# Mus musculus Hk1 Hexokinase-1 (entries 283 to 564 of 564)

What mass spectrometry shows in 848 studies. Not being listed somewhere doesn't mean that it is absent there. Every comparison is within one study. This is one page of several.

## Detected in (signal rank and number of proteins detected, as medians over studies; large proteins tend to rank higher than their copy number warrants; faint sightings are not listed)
• CGR8 cells — #1500 of 6000 (1 study)
• quadriceps muscle — #1200 of 4200 (2 studies, 150 to 2300)
• muscle-tendon junction — #1100 of 3400 (1 study)
• granulosa cells — #1100 of 3200 (1 study)
• neocortex — #1400 of 5100 (1 study)
• hepatocellular carcinoma tumor — #640 of 1100 (1 study)
• tail tendon — #930 of 2300 (1 study)
• Hepa 1-6 cells — #1500 of 6100 (2 studies, 630 to 2400)
• prostate — #1100 of 3100 (2 studies)
• embryonic stem cells — #1400 of 5000 (24 studies, middle half 960 to 2200)
• spleen T cells — #1200 of 3300 (1 study)
• small cell lung cancer cells — #1500 of 5700 (1 study)
• LSK hematopoietic stem and progenitor cells — #790 of 1500 (1 study)
• blood plasma — #650 of 960 (1 study)
• epididymal white adipose tissue — #1400 of 4800 (5 studies, 210 to 2100)
• posterior presomitic mesoderm — #1900 of 7400 (1 study)
• BMA3.1A7 cells — #1600 of 5500 (1 study)
• RIL-175 cells — #960 of 1900 (1 study)
• cochlea — #800 of 1300 (1 study)
• immortalized bone marrow-derived macrophages — #1500 of 4400 (5 studies, 870 to 2000)
• cortical thymic epithelial cells — #1200 of 2900 (1 study)
• somites — #2000 of 7500 (1 study)
• blastocyst — #1400 of 4000 (2 studies, 770 to 2100)
• Pfa1 embryonic fibroblasts — #1000 of 1900 (1 study)
• anterior presomitic mesoderm — #2000 of 7500 (1 study)
• Pfa1 cells — #1500 of 4100 (1 study)
• muscle — #1500 of 3500 (1 study)
• skeletal muscle — #1500 of 3700 (8 studies, middle half 1200 to 1700)
• soleus muscle — #1800 of 4800 (5 studies, 1500 to 2200)
• lens — #1500 of 3100 (2 studies)
• pancreatic islets — #2100 of 5900 (5 studies, 330 to 3500)
• head — #2200 of 5800 (1 study)
• retinal progenitor cells — #2100 of 4700 (1 study)
• CT26 cells — #1400 of 2100 (1 study)
• MutuDC cells — #2500 of 6400 (1 study)
• lens fiber cells — #1500 of 2400 (1 study)
• splenic red pulp macrophages — #2500 of 6400 (1 study)
• liver — #2400 of 5600 (48 studies, middle half 1700 to 3200)
• tibialis anterior muscle — #1800 of 3000 (1 study)
• intestinal organoids — #2400 of 5300 (2 studies, 2100 to 2800)
• small intestine epithelium — #2200 of 4200 (2 studies, 2100 to 2300)
• pancreas — #2900 of 7400 (2 studies)
• embryo — #2600 of 5700 (1 study)
• gastrocnemius muscle — #2100 of 3400 (3 studies, 220 to 2400)
• Paneth cells — #2600 of 4600 (1 study)
• Paneth cells (Mus musculus with Salmonella enterica) — #2700 of 4600 (1 study)
• liver-recruited macrophages — #3000 of 4600 (1 study)
• mammary xenograft tumor (Homo sapiens with Mus musculus) — #4300 of 8100 (1 study)
• mini-oocytes — #4000 of 6000 (1 study)
• hepatocytes — #4500 of 7100 (2 studies, 3900 to 5000)

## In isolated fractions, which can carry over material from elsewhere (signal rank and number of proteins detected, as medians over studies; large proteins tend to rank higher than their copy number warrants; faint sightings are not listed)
• cerebral cortex, synaptic fraction — #3 of 1700 (1 study)
• hippocampus, autophagic vesicles — #4 of 1800 (1 study)
• prefrontal cortex, synaptic membranes — #10 of 3100 (1 study)
• striatum, synaptic mitochondria — #8 of 1000 (1 study)
• forebrain, integral membranes — #12 of 1900 (1 study)
• striatum, crude synaptosomes — #10 of 830 (1 study)
• cerebral cortex, synaptoneurosomes — #27 of 5500 (2 studies, 24 to 30)
• hippocampus, P2 membrane fraction — #20 of 2900 (1 study)
• cerebral cortex, synaptic membranes — #13 of 1100 (1 study)
• brain, synaptoneurosomes — #26 of 4300 (1 study)
• cerebral cortex, synaptosomes — #29 of 4800 (3 studies, 17 to 97)
• hippocampus, synaptic membranes — #27 of 2900 (1 study)
• brain, synaptosomes — #22 of 1800 (1 study)
• brain, mitochondria — #26 of 2400 (3 studies, 15 to 110)
• brain, synaptic vesicles — #30 of 3100 (1 study)
• striatum, synaptic membranes — #29 of 2700 (2 studies, 17 to 41)
• synaptosomes — #27 of 2300 (2 studies, 24 to 30)
• brain, membranes — #35 of 3700 (4 studies, 14 to 65)
• hippocampus, FACS-sorted mossy fiber synaptosomes — #29 of 2400 (1 study)
• hippocampus, synaptosomes — #39 of 3900 (6 studies, 23 to 83)
• striatum synaptosomes, synaptosomes — #38 of 2500 (1 study)
• heart left ventricle, soluble fraction — #57 of 3800 (1 study)
• spleen, integral membranes — #45 of 2200 (1 study)
• urinary bladder, integral membranes — #45 of 1800 (1 study)
• cerebellum, synaptic membranes — #58 of 3000 (1 study)
• retina, membranes — #58 of 2600 (2 studies, 27 to 90)
• striatum, synaptosomes — #75 of 4300 (2 studies, 18 to 130)
• cerebellar neurons, axons — #42 of 1100 (1 study)
• lung, integral membranes — #66 of 2200 (1 study)
• retina photoreceptor segments, photoreceptor segments — #80 of 3000 (1 study)
• cortical neurons, axons — #52 of 1100 (1 study)
• brain, amyloid plaques — #38 of 610 (1 study)
• heart, integral membranes — #51 of 1100 (1 study)
• cerebral cortex, cytosol — #140 of 8200 (1 study)
• spinal cord, insoluble fraction — #110 of 3800 (1 study)
• inferior colliculus, synaptosome-enriched P2 fraction — #130 of 4700 (1 study)
• heart, membranes — #130 of 3800 (2 studies, 89 to 180)
• kidney, integral membranes — #93 of 1700 (1 study)
• heart, decellularized extracellular matrix — #130 of 2600 (1 study)
• hippocampus, cytosol — #240 of 7800 (1 study)
• cortical neuron neurites, neurites — #190 of 4500 (1 study)
• cortical neuron soma, soma — #220 of 5800 (1 study)
• hippocampus, plaque penumbra 2 — #65 of 440 (1 study)
• bone marrow, membranes — #290 of 8500 (1 study)
• embryonic fibroblasts, membranes — #190 of 3700 (1 study)
• hippocampus, senile plaques — #51 of 250 (1 study)
• hippocampus, plaque penumbra 1 — #66 of 360 (1 study)
• brain and spinal cord, myelin — #230 of 4400 (1 study)
• retina outer nuclear layer, outer nuclear layer — #200 of 3200 (1 study)
• dermal microvascular endothelial cells, extracellular vesicles — #230 of 3300 (1 study)
• brain, mitochondrial-derived vesicles — #75 of 330 (1 study)
• small intestinal epithelial cells, membranes — #330 of 6400 (1 study)
• small intestinal epithelial cells, cytosol — #310 of 4900 (1 study)
• lung, insoluble fraction — #190 of 2000 (1 study)
• gastrocnemius muscle, soluble fraction — #290 of 4300 (1 study)
• brown adipose tissue, mitochondria — #240 of 2900 (2 studies, 170 to 310)
• C2C12 cells, cytoplasm — #380 of 6900 (1 study)
• heart, mitochondria — #170 of 1300 (11 studies, middle half 160 to 210)
• primary myoblasts, cytoplasm — #300 of 3800 (1 study)
• kidney, mitochondria — #200 of 1600 (1 study)
• brain, myelin — #150 of 840 (4 studies, 59 to 240)
• kidney tubular epithelial cells, mitochondria — #190 of 1400 (1 study)
• cortical cultures, culture medium (Mus musculus with Human alphaherpesvirus 1) — #260 of 2600 (1 study)
• striatum, extracellular vesicles — #160 of 790 (1 study)
• brain, nucleus — #320 of 3100 (1 study)
• astrocytes, culture medium — #360 of 3400 (1 study)
• Renca cells, extracellular vesicles — #180 of 840 (1 study)
• testis, 80S ribosomes — #230 of 1400 (1 study)
• GT1-7 cells, mitochondria — #380 of 3400 (1 study)
• intestine, integral membranes — #290 of 1900 (1 study)
• cortical cultures, culture medium — #330 of 2500 (1 study)
• GT1-7 cells, light organelle pellet — #430 of 3500 (1 study)
• brain endothelial cells, culture medium — #340 of 2000 (1 study)
• brain, extracellular vesicles — #330 of 1700 (4 studies, 140 to 400)
• pancreatic cancer cells, culture medium — #450 of 2800 (1 study)
• brown adipocytes, mitochondria — #530 of 3200 (1 study)
• lung, nuclear extract — #810 of 7400 (1 study)
• bone marrow, cytoplasm — #810 of 7300 (1 study)
• 9091 pancreatic cancer cells, culture medium — #540 of 2700 (1 study)
• brain, pericentric heterochromatin — #570 of 2800 (1 study)
• mesothelial cells, membranes — #840 of 6000 (1 study)
• gonadal white adipocytes, culture medium — #910 of 6900 (1 study)
• iKras PDAC cells, OOPS organic phase — #580 of 2600 (1 study)
• 8661 pancreatic cancer cells, culture medium — #580 of 2600 (1 study)
• induced regulatory T cells, cell surface — #620 of 2400 (1 study)
• RAW264.7 cells, phagosomes — #680 of 2800 (1 study)
• embryonic stem cells, nucleus — #830 of 4200 (1 study)
• frontal cortex, synaptosomes — #750 of 3000 (1 study)
• tail tendon, soluble fraction — #740 of 2600 (1 study)
• hepatic stellate cells, cytosol — #870 of 3100 (1 study)
• mesothelial cells, cytosol — #1100 of 4200 (1 study)
• cancer-associated fibroblasts, culture medium — #1000 of 3400 (1 study)
• kidney, nuclear extract — #1500 of 7200 (1 study)

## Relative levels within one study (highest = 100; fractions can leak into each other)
• heart mitochondria 100, kidney mitochondria 59, brown adipose tissue mitochondria 46, liver mitochondria 3
• mesangial cells 100, glomerular endothelial cells 55, podocytes 27
• brain 100, kidney 36, liver 11
• blastocyst 100, morula 77, 8-cell embryo 63, MII oocytes 51, down to late 2-cell embryo 27
• tendon 100, muscle-tendon junction 35, skeletal muscle 20
• brain 100, kidney 28, liver 11
• brain 100, heart 42, stomach 28, large intestine 18, down to liver 1
• dorsal spinal cord 100, dorsal root ganglion 39, sciatic nerve 32, paw skin 18
• retina 100, cone photoreceptors 23, rod photoreceptors 16
• fractions of 4T1 cells: 2800 g pellet 100, motile vesicles 40, blebbisomes 27, large extracellular vesicles 20, down to small extracellular vesicles 2

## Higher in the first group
• Lactobacillus reuteri lysate vs untreated, day 8 of differentiation, in 3T3-L1 adipocytes differentiated in culture: 1.8× (n=4)
• 8-cell embryo vs 4-cell embryo, in mouse oocytes and preimplantation embryos: 1.9× (n=3)
• FOXO inhibitor vs none, both under mTOR inhibitor for 5 days, in single pre-implantation mouse embryos: 2.4× (n=4)
• 4 weeks vs 1 week of age, in brain of C57BL/6J mice: 2.9× (n=9)
• Mtch2 siRNA knockdown vs control siRNA, in mitochondria isolated from immortalized mouse brown adipocytes differentiated in culture: 1.7× (n=4)
• cold (6 °C) for 7 days vs thermoneutrality (30 °C), in crude mitochondrial fraction from brown adipose tissue of adult mice: 2.5× (n=3)
• germline Ucp1 knockout vs wild type, in brown adipose tissue of adult mice: 2.4× (n=8)
• high-fat diet vs normal chow diet, in interscapular brown adipose tissue of mice: 1.8× (n=4)
• 12 weeks high-fat diet vs chow diet, in wild type, in brown adipose tissue of mice: 1.6× (n=4)
• pexidartinib (PLX3397) microglia depletion vs untreated control, in cerebrospinal fluid of 3-month-old C57BL/6J mice: 1.9× (n=9)
• DSS colitis day 80 vs healthy, in decellularized extracellular matrix of colon from mice: 2× (n=5)
• 2i + LIF medium vs serum + LIF medium, in 46C mouse embryonic stem cells: 1.8× (n=2)
• 8 weeks high-fat diet vs 8 weeks regular chow, in epididymal visceral white adipose tissue of mice: 3× (n=5)
• 4 weeks high-fat diet then 4 weeks chow vs 8 weeks regular chow, in epididymal visceral white adipose tissue of mice: 3.8× (n=5)
• COX10 knockout vs wild type, in gastrocnemius muscle of adult male mice: 1.7× (n=3)
• medium from Atg7 knockout adipocytes vs medium from wild type adipocytes, both on high-fat diet, in medium conditioned for 24 h by gonadal white adipose tissue adipocytes from high-fat-diet-fed mice: 2× (n=4)
• Ssbp1 knockout vs control, in ultrapure mitochondria isolated from hearts of 17-week-old mice: 2.2× (n=5)
• heterozygous Chchd10 mutant knock-in vs wild type, in heart tissue of mice: 2.6× (n=4)
• TAC-induced heart failure vs sham, in mitochondria isolated from hearts of adult mice: 1.6× (n=5)
• Tfam knockout vs control, in Percoll-purified mitochondria from hearts of mice: 2.1× (n=2)
• Mterf4 knockout vs control, in Percoll-purified mitochondria from hearts of mice: 2.5× (n=4)
• Lrpprc knockout vs control, in Percoll-purified mitochondria from hearts of mice: 2.5× (n=3)
• Twnk knockout vs control, in Percoll-purified mitochondria from hearts of mice: 1.9× (n=3)
• Lrpprc knockout vs control at 7 weeks of age, in Percoll-purified mitochondria from hearts of mice: 1.5× (n=4)
• Barth syndrome model vs wild type, both given solvent, in heart tissue of mice: 2.8× (n=3)
• Rbm20 P635L knock-in vs wild type, in NP-40 soluble fraction of left ventricles of 14-17 week old mice: 1.5× (n=6)
• day 4 neutrophils vs day 0 progenitors, control cells, in neutrophils differentiated from mouse Hoxb8 cells for 4 days vs mouse Hoxb8 cell-derived progenitors, before differentiation: 2.4× (n=3)
• Keap1 knockdown vs wild type, in mitochondria-enriched fractions from early-passage intestinal organoids of C57BL/6 mice: 2.5× (n=3)
• 4 weeks vs 1 week of age, in kidney of C57BL/6J mice: 2.8× (n=10)
• K6W-Ub transgenic vs wild type, at postnatal day 1, in whole lenses of postnatal day 1 C57BL/6J mice: 1.4× (n=3)
• CCl4 vs olive oil control, in liver of male C57BL/6 mice: 1.4× (n=3)
• hepatocyte-specific Atg7 knockout vs control, in cytoplasmic fraction of livers from 3-month-old C57BL/6 mice: 2.2×
• hepatocyte Atg7 knockout with p62 S351A vs control, in cytoplasmic fraction of livers from 3-month-old C57BL/6 mice: 2×
• fast food-mimicking diet vs low-fat diet, both at 22 °C for 24 weeks, in liver of adult male mice: 1.5× (n=6)
• day 21 vs day 7 of osteogenic differentiation, in matrix vesicles isolated from extracellular matrix of MC3T3-E1 mouse osteoblast cultures: 1.7× (n=3)
• osmotic stress (sucrose 450 mosm/L, 24 h) vs control medium, both mock transfected, in mouse embryonic fibroblast (MEF) cells: 2.4× (n=5)
• osmotic stress (sucrose 450 mosm/L, 24 h) vs control medium, both Bpgm knockdown, in mouse embryonic fibroblast (MEF) cells: 2.3× (n=5)
• Tmed6 knockdown vs control, in mouse MIN6 pancreatic beta-cells: 2.2× (n=4)
• E15.5 vs E14, in neocortex lysate of CD-1 mice: 2.3× (n=3)
• P0 vs E17, in neocortex lysate of CD-1 mice: 1.9× (n=3)
• anoxia vs normoxia, both in soft collagen matrix, in NIH 3T3 mouse fibroblasts embedded in 3D collagen type I matrices: 1.7× (n=3)
• anoxia vs normoxia, both in stiff collagen matrix, in NIH 3T3 mouse fibroblasts embedded in 3D collagen type I matrices: 1.6× (n=3)
• beta-cell Vps41 knockout vs floxed control, in pancreatic islets of female mice: 1.7× (n=3)
• round spermatids vs late diplotene spermatocytes, in sorted male germ cells from mouse testis: 1.7× (n=3)
• early diplotene vs late pachytene spermatocytes, in sorted male germ cells from mouse testis: 1.6× (n=3)
• hypoxia vs normoxia, wild type, in murine T cells: 2× (n=4)

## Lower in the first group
• low-quality vs standard-quality feeder layer, medium at 16 h, in conditioned medium of lethally irradiated mouse 3T3-J2 fibroblast feeder cells: 2.5× (n=3)
• trametinib plus nintedanib (3 days) vs untreated, in secreted proteins in concentrated culture supernatant of mouse 9091 pancreatic cancer cells: 1.9× (n=3)
• obese vs lean mice, SEC-isolated AdEVs, in adipocyte-derived extracellular vesicles from epididymal white adipose tissue of male C57BL/6J mice, isolated by size-exclusion chromatography: 7.6× (n=4)
• LPS + IL-4 stimulation vs naive, in primary B cells from mouse lymph nodes, activated in culture: 2.2× (n=3)
• LPS and IL-4 (24 h) vs naive, in CD19+ B cells sorted from lymph nodes of adult C57BL/6 mice: 1.5× (n=3)
• Igf2 GGCT motif deletion vs wild type, in C2C12 mouse myoblast cell lysates: 1.7×
• CD3/CD28 stimulation for 48 h vs not stimulated, Foxk1 knockout, in CD8+ T cells from wild-type mice: 2× (n=4)
• neonatal vs normal-hearing adult, in cochleae of male BALB/c mice vs cochleae of adult male BALB/c mice: 2.9× (n=3)
• wild-type C. rodentium-attached cells (6 dpi) vs uninfected, in EpCAM+ colonic epithelial cells sorted from distal colon of C57BL/6 mice: 4.7× (n=3)
• CRM12 C. rodentium-attached cells (6 dpi) vs uninfected, in EpCAM+ colonic epithelial cells sorted from distal colon of C57BL/6 mice: 3.7× (n=3)
• C. rodentium-attached vs non-attached cells, wild-type infection at 6 dpi, in EpCAM+ colonic epithelial cells sorted from distal colon of C57BL/6 mice: 1.8× (n=3)
• C. rodentium-attached vs non-attached cells, CRM12 infection at 6 dpi, in EpCAM+ colonic epithelial cells sorted from distal colon of C57BL/6 mice: 1.8× (n=3)
• Usp30 knockout vs wild type, IL-2 maintained, in in vitro activated cytotoxic T lymphocytes from mouse, maintained in IL-2: 2.4× (n=4)
• Usp30 knockout vs wild type, both restimulated with anti-CD3 for 4.5 h, in in vitro activated cytotoxic T lymphocytes from mouse, maintained in IL-2: 2.2× (n=4)
• Usp30 knockout vs wild type, both restimulated with anti-CD3 for 4.5 h plus cycloheximide, in in vitro activated cytotoxic T lymphocytes from mouse, maintained in IL-2: 2.5× (n=4)
• 24 h of epiblast-like cell induction vs untreated, in mouse embryonic stem cells (E14TG2a) differentiated towards epiblast-like cells: 2.1× (n=4)
• 48 h of epiblast-like cell induction vs untreated, in mouse embryonic stem cells (E14TG2a) differentiated towards epiblast-like cells: 4.8× (n=4)
• 72 h of epiblast-like cell induction vs untreated, in mouse embryonic stem cells (E14TG2a) differentiated towards epiblast-like cells: 5.2× (n=4)
• serum/LIF steady state vs 2iL ground state, in mouse E14Tg2a embryonic stem cells: 3.9× (n=3)
• epiblast-like stem cells (72 h) vs 2iL ground state, in mouse E14Tg2a embryonic stem cells: 4.3× (n=3)
• 2iL to serum/LIF for 1 day vs 2iL, in mouse E14Tg2a embryonic stem cells: 2.7× (n=3)
• 2iL to serum/LIF for 3 days vs 2iL, in mouse E14Tg2a embryonic stem cells: 4.7× (n=3); this study has 3 more such comparisons
• epiblast-like cells (48 h differentiation) vs naive embryonic stem cells, both wild type, in epiblast-like cells differentiated for 48 h from mouse J1 embryonic stem cells vs naive mouse J1 embryonic stem cells cultured in 2i/LIF: 3.2× (n=3)
• 48 h vs 0 h, in mouse embryonic stem cell-derived gastruloids: 1.6× (n=3)
• 72 h vs 0 h, in mouse embryonic stem cell-derived gastruloids: 2.4× (n=3)
• 96 h vs 0 h, in mouse embryonic stem cell-derived gastruloids: 2.6× (n=3)
• 120 h vs 0 h, in mouse embryonic stem cell-derived gastruloids: 2.3× (n=3)
• LPS (6 h) vs untreated, in immortalized mouse macrophages (wild type): 1.6× (n=3)
• LPS (24 h) vs untreated, in immortalized mouse macrophages (wild type): 1.5× (n=3)
• LPS (24 h) vs untreated, in MARCKS knockout cells, in immortalized mouse macrophages with CRISPR MARCKS knockout: 1.5× (n=3)
• high-fat diet-induced obesity vs chow-fed control, in inguinal white adipose tissue of adult male C57BL/6J mice: 1.9× (n=5)
• wild-type Citrobacter rodentium infection vs uninfected, in intestinal epithelial cells isolated from the colon of mice: 1.6× (n=2)
• 4 weeks vs 1 week of age, in liver of C57BL/6J mice: 2× (n=10)
• p62 T352A knock-in vs p62 wild type, both with hepatocyte Atg7 knockout, in cytoplasmic fraction of livers from 3-month-old C57BL/6 mice: 1.8×
• 24 h activation with anti-CD3/CD28 vs resting, young mice, in naive CD4+ T cells purified from spleens of mice: 1.5× (n=3)
• Tmem232 knockout vs wild type, in sperm from the cauda epididymis of 8-week-old male mice: 2.1× (n=3)
• early pachytene vs zygotene spermatocytes, in sorted male germ cells from mouse testis: 1.5× (n=3)
• activated (CD11a-positive) vs control (CD11a-negative) CD4+ T cells, in P2rx7 knockout mice, in flow-sorted splenic CD4+ T cells from Plasmodium chabaudi-infected mice at day 6 of infection: 1.5× (n=3)
• smooth muscle-specific LRP1 knockout vs wild type, in superior mesenteric artery of 14-week-old mice: 1.6× (n=4)
• human aromatase overexpression (AROM+) vs wild type, in testis of 11-month-old male mice: 2× (n=3)
• Mov10l1 conditional knockout vs littermate control, in testes of adult mice: 2× (n=5)

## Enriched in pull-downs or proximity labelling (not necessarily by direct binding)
• doxycycline-induced V2 complementation vs no doxycycline, in BiCAP GFP-trap pull-downs of FAM134B1-Venus fragment complexes from C2C12 myotubes: 2.1× (n=4)
• FAM134B1/FAM134B2 complex pull-down vs uninduced control, in BiCAP GFP-trap pull-downs of FAM134B1-Venus fragment complexes from C2C12 myotubes: 2.2× (n=4)
• ATG7(2) pull-down vs empty vector pull-down, in anti-FLAG pull-downs from Atg7 knockout mouse embryonic fibroblasts: 2.4× (n=3)
• B2 SINE 3' fragment RNA pull-down vs biotin-only pull-down, in sciatic nerve axoplasm of mice, pulled down with biotinylated RNA: 2.3× (n=3)
• FLAG knock-in pull-down vs control pull-down, in anti-FLAG pull-downs from testis of adult mice: 140× (n=2)

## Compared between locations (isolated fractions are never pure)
• MoVes vs small EVs, in extracellular vesicles from mouse 4T1 breast cancer cells: 25× higher (n=3)
• MoVes vs large EVs, in extracellular vesicles from mouse 4T1 breast cancer cells: 1.7× higher (n=3)
• MDVs vs parental mitochondria, PINK1 wild-type, in Mus musculus brain: 2.5× lower (n=3)
• MDVs vs parental mitochondria, PINK1 knockout, in Mus musculus brain: 2.2× lower (n=3)
• brain capillary fraction vs whole brain lysate, in Mus musculus: 1.6× lower (n=4)
• cerebellum vs hippocampus, males, in Mus musculus synaptic membranes: 1.5× lower (n=4)
• secretory progenitors and deep crypt secretory cells vs stem cells, in Mus musculus: 1.6× higher (n=3)
• GFP-positive interneurons vs GFP-negative cells, both sham, in Mus musculus: 1.5× lower (n=6)
• cTECs vs mTECs, in Mus musculus: 1.6× lower (n=3)
• dorsal spinal cord vs dorsal root ganglia, in Mus musculus: 2.6× higher (n=6)
• BFP-positive vs reporter-negative cells, in FACS-sorted cells from mouse embryonic stem cell-derived gastruloids: 1.9× higher (n=3)
• heart vs brown adipose tissue, in Mus musculus mitochondria: 2.4× higher (n=5)
• kidney vs liver, in Mus musculus mitochondria: 18× higher (n=5)
• kidney vs brain, in Mus musculus: 2.8× lower (n=2)
• kidney vs brain, in Mus musculus: 3.6× lower (n=2)
• kidney vs liver, ZT4, in Mus musculus nuclear extract: 7.2× higher (n=3)
• kidney vs liver, ZT7, in Mus musculus nuclear extract: 7.9× higher (n=3)
• kidney vs liver, ZT10, in Mus musculus nuclear extract: 19× higher (n=3)
• liver vs heart, in Mus musculus mitochondria: 33× lower (n=5)
• liver vs brain, in Mus musculus: 9.1× lower (n=2)
• liver vs brain, in Mus musculus: 9.6× lower (n=2)
• lung vs liver, in Mus musculus membranes: 67× higher (n=3)
• lung vs liver, ZT7, in Mus musculus nuclear extract: 20× higher (n=3)
• lung vs liver, ZT10, in Mus musculus nuclear extract: 13× higher (n=3)
• mesangial cells vs endothelial cells, in Mus musculus: 1.6× higher (n=5)
• sorted mast cells vs total peritoneal exudate cells, in Mus musculus: 3.5× higher (n=6)
• podocytes vs endothelial cells, in Mus musculus: 1.9× lower (n=5)
• outer nuclear layer vs photoreceptor segments, in control mice, in Mus musculus: 2.7× lower (n=6)
• epithelial cell-enriched fraction vs whole jejunum tissue, in Mus musculus: 3.4× lower (n=9)
• TIS vs parental cell lysate, in Mus musculus T-cell blasts: 6.5× lower (n=3)
• exosomes vs parental cell lysate, in Mus musculus T-cell blasts: 3.1× lower (n=3)
• TIS vs parental cell lysate, in Mus musculus T-cell blasts: 3.5× lower (n=3)
• exosomes vs parental cell lysate, in Mus musculus T-cell blasts: 22× lower (n=3)
• CD8+ vs CD4+ T-cell blast lysate, in Mus musculus T-cell blasts: 1.6× lower (n=3)
• tendon vs central muscle, in soleus muscle of mice, dissected into parts: 4.9× higher (n=4)
• tendon vs muscle-tendon junction, in soleus muscle of mice, dissected into parts: 2.6× higher (n=4)

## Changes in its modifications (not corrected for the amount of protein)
• S561 phosphorylation (P17710): pilocarpine-induced status epilepticus vs mock treatment, both 4 h after, diazepam given to both, in hippocampus of adult male C57BL/6N mice: 2.1× lower (n=4)